Gallus gallus ARF4 – ADP-ribosylation factor 4

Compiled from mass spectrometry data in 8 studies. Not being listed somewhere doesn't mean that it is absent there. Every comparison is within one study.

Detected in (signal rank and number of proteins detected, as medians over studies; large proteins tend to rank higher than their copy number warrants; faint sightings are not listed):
chondrogenic micromass culture [rank 89 of 5900 (1 study)]
brain [rank 170 of 6300 (1 study)]
midbrain [rank 370 of 5800 (1 study)]
embryonic fibroblasts [rank 260 of 2300 (1 study)]
liver [rank 540 of 5300 (1 study)]
DT40 cells [rank 730 of 4100 (1 study)]
blood plasma [rank 430 of 660 (1 study)]
bursa of Fabricius (Gallus gallus with Reticuloendotheliosis virus) [rank 2800 of 5600 (1 study)]

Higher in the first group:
chondrogenic micromass cultures from chicken embryonic limb bud chondroprogenitor cells; day 15 vs day 1 of chondrogenic culture: 2.5-fold (n=3)
chondrogenic micromass cultures from chicken embryonic limb bud chondroprogenitor cells; day 6 vs day 1 of chondrogenic culture: 2.4-fold (n=3)

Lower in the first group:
blood plasma of Ross 308 broiler chickens; resilient vs susceptible birds, 48 h after H7N1 HPAIV infection: 4.1-fold (n=2)